## Vacuolar protein sorting-associated protein 32 homolog 1 (VPS32.1) in Arabidopsis thaliana

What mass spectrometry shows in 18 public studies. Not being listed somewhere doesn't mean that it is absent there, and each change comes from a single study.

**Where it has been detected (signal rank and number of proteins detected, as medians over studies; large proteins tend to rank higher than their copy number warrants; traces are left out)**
* cell suspension culture [no. 1500 of 4800 (1 study)]
* seedling [no. 1700 of 5700 (6 studies, 1300 to 3600)]
* shoot [no. 2000 of 6000 (3 studies, 1900 to 3900)]
* leaf [no. 1700 of 2800 (3 studies, 1000 to 1700)]
* root [no. 3400 of 7100 (4 studies, 1600 to 3900)]
* whole plant [no. 3400 of 6500 (3 studies, 2200 to 4200)]

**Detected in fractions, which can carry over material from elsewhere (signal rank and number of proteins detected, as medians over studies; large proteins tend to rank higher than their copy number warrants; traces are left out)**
* root, plasma membrane [no. 950 of 4800 (1 study)]

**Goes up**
* Arabidopsis thaliana Col-0 plants | nitrogen starvation vs control with nitrogen | 1.8x (n=4)
* Arabidopsis thaliana plants | nitrogen starvation vs control with nitrogen, in atg5 knockout | 1.6x (n=4)

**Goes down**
* leaves of mature rosette of Arabidopsis thaliana | ciaf1-1 mutant vs wild type Col-0 | 1.3x (n=2)